== Tab2 (TGF-beta-activated kinase 1 and MAP3K7-binding protein 2), Rattus norvegicus ==

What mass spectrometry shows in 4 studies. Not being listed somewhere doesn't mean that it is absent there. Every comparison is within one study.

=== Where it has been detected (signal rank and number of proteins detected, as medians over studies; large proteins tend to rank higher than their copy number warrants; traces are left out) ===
primitive heart tube	rank 4400 of 7100 (1 study)
INS-1E cells	rank 6000 of 10000 (1 study)

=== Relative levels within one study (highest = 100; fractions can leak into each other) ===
fractions of INS-1E cells: cytoplasm 100, whole 38, nucleus 9, membranes 5

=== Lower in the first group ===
iE-DAP with CDX vs iE-DAP alone [rat alveolar macrophage NR8383 cells]: 1.6× (n=4)

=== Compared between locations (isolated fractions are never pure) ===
cytoplasm vs total lysate [Rattus norvegicus INS-1E cells]: 2× higher (n=3)

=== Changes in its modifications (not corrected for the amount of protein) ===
S353 phosphorylation (Q5U303): hyperosmotic stress vs untreated [differentiated rat L6 myotubes]: 2.8× higher (n=3)